## TIF3B1 (Eukaryotic translation initiation factor 3 subunit B) in Arabidopsis thaliana

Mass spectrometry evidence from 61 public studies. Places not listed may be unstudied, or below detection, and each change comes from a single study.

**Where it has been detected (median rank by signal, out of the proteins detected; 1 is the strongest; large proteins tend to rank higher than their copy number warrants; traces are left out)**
  mature pollen | #240 of 3700 (1 study)
  embryo | #330 of 1900 (1 study)
  dry seed | #410 of 2800 (1 study)
  root | #640 of 4700 (4 studies, 350 to 860)
  shoot | #620 of 4100 (4 studies, 550 to 1200)
  seed | #650 of 4400 (2 studies, 480 to 810)
  whole plant | #660 of 4600 (5 studies, 530 to 7000)
  seedling | #730 of 4000 (19 studies, middle half 560 to 1100)
  cultured cells | #740 of 3500 (3 studies, 720 to 940)
  leaf epidermis | #790 of 3700 (1 study)
  leaf epidermis (Arabidopsis thaliana with Fusarium graminearum) | #840 of 3600 (1 study)
  rosette | #790 of 3100 (4 studies, 720 to 1000)
  leaf | #760 of 2800 (11 studies, middle half 680 to 1200)
  seedling (Arabidopsis thaliana with Actinacidiphila bryophytorum) | #760 of 2400 (1 study)
  seedling (Arabidopsis thaliana with Actinacidiphila cocklensis) | #790 of 2400 (1 study)
  cell suspension culture | #1500 of 4800 (1 study)

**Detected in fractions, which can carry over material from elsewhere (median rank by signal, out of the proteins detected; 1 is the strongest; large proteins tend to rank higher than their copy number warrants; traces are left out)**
  chloroplasts | #150 of 3700 (1 study)
  inflorescence, nuclei-enriched extract | #270 of 3200 (1 study)
  cultured cells, clathrin-coated vesicles | #380 of 3400 (1 study)
  seed, monosomes | #690 of 6300 (1 study)
  seed, polysomes | #750 of 5300 (1 study)
  leaf nuclei, nuclear extract | #450 of 1600 (1 study)
  root, plasma membrane | #1400 of 4800 (1 study)

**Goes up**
  Arabidopsis thaliana suspension cell cultures | phosphate vs phosphate-starved | 1.6× (n=4)
  leaves of 28-day-old Arabidopsis thaliana plants | pNHP1 line vs wild type | 1.6× (n=3)
  leaves of 28-day-old Arabidopsis thaliana plants | pNHP2 line vs wild type | 1.6× (n=3)

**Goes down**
  Arabidopsis thaliana cell suspension cultures | light-grown vs dark-grown | 1.6× (n=4)
  Arabidopsis thaliana Col-0 plants | carbon starvation vs control with carbon | 2.2× (n=4)
  Arabidopsis thaliana plants | carbon starvation vs control with carbon, in atg7 knockout | 1.6× (n=4)
  Arabidopsis thaliana plants | carbon starvation vs control with carbon, in atg8 nine-gene mutant | 1.6× (n=4)

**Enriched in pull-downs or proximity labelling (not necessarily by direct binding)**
  anti-GFP pull-downs from leaves of adult Arabidopsis thaliana plants inoculated with Pseudomonas syringae pv. tomato DC3000 hrcC- | YFP-RH3 pull-down vs untransformed control, Pst DC3000 hrcC- inoculated | 4.3× (n=3)
  anti-GFP pull-downs from leaves of adult Arabidopsis thaliana plants inoculated with Pseudomonas syringae pv. tomato DC3000 (HopZ1a) | YFP-RH3 pull-down vs untransformed control, Pst DC3000 (HopZ1a) inoculated | 2.9× (n=3)

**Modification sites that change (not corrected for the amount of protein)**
  S684 phosphorylation (Q9C5Z1): Arabidopsis thaliana suspension cell cultures | phosphite vs phosphate-starved | 7.6× higher (n=3)
  S684 phosphorylation (Q9C5Z1): Arabidopsis thaliana suspension cell cultures | phosphate vs phosphite | 9.4× lower (n=3)